Library-matched metabolites in a methanol extract of the red seaweed Asparagopsis armata from Kona, Hawaii

Thalli of the red alga Asparagopsis armata were collected off Kona, Hawaii, and extracted in 50% methanol in water. The extract was analysed by untargeted liquid chromatography–tandem mass spectrometry, and compounds were named by matching their fragment spectra to reference libraries. This approach names only a small fraction of the metabolites present.

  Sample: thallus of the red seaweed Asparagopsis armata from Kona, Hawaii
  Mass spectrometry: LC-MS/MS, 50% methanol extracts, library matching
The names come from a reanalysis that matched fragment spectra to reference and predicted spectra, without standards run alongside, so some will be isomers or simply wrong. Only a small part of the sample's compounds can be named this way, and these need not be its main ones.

  Adenine
  Loliolide
  N6-Succinyladenosine
  Phenylalanine
  Riboflavin

The named compounds are mostly primary metabolites: purine bases and nucleosides, an aromatic amino acid and the vitamin riboflavin. Loliolide is a monoterpenoid lactone formed by breakdown of carotenoids and is widespread in algae. N6-succinyladenosine is related to adenylosuccinate, an intermediate in purine nucleotide synthesis.